Escherichia coli Ribosome rescue factor SmrB (smrB)

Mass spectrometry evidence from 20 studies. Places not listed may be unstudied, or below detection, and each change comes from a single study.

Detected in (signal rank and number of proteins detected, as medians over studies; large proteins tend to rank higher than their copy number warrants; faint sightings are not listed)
  cultured cells — rank 1200 of 2100 (16 studies, middle half 1000 to 1500)
  biofilm — rank 1300 of 2500 (1 study)
  cultured cells (Escherichia coli with Escherichia virus T7) — rank 1800 of 2700 (1 study)

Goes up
  ssrA deletion vs wild type, both with pMW118 vector — Escherichia coli BW25113 cultures carrying the pMW118 vector — 1.5× (n=3)
  hfq deletion vs wild type — Escherichia coli K-12 MG1655 cells grown in Gutnick minimal medium and nitrogen-starved for 24 h — 1.5× (n=3)
  nitroxoline-resistant mutant M7 vs wild type — Escherichia coli ATCC 25922 grown to early stationary phase in Mueller-Hinton broth — 1.7× (n=4)

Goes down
  sdsR deletion vs wild type — Escherichia coli K-12 MG1655 cells grown in Gutnick minimal medium and nitrogen-starved for 24 h — 1.3× (n=3)

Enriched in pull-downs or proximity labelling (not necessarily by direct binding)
  DXPS-ABP 1 adduct pull-down vs biotin control — pull-downs from Escherichia coli MG1655 lysate with immobilized DXPS-ABP 1 adducts — 2.4× (n=3, technical repeats)